== Caenorhabditis elegans ears-1 (glutamate--tRNA ligase) ==

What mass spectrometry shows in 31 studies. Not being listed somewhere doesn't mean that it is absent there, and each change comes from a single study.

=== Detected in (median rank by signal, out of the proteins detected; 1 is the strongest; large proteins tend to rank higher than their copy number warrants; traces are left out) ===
• whole animal	rank 210 of 4700 (4 studies, 110 to 250)
• embryo	rank 150 of 1900 (1 study)
• larva	rank 220 of 3300 (1 study)
• gonad	rank 200 of 2500 (1 study)
• young adult	rank 270 of 3000 (4 studies, 91 to 380)
• intestine	rank 250 of 2100 (1 study)
• dauer larva	rank 310 of 3100 (1 study)
• whole organism	rank 380 of 3800 (7 studies, 210 to 670)
• germline	rank 190 of 720 (1 study)
• L4 larva	rank 300 of 1700 (1 study)
• whole body	rank 520 of 3300 (8 studies, middle half 410 to 570)
• whole worm	rank 370 of 1400 (1 study)
• adult worm	rank 470 of 2100 (1 study)

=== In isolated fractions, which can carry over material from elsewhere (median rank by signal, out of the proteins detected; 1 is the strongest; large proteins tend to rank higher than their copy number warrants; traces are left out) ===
• whole animal, insoluble fraction	rank 170 of 3900 (1 study)
• whole animal, polysomes	rank 210 of 2900 (1 study)
• whole-animal lysate, insoluble fraction	rank 270 of 2700 (1 study)
• whole-animal lysate, soluble fraction	rank 510 of 4000 (1 study)

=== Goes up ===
• added Hsp16.2 vs no added chaperone, in insoluble fraction of lysate from non-synchronized hsp-17 deletion Caenorhabditis elegans heated at 37 °C: 2x (n=4)

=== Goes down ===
• daf-2(e1370) vs wild type, both at day 15 of adulthood, in whole adult C. elegans worms: 1.7x (n=4)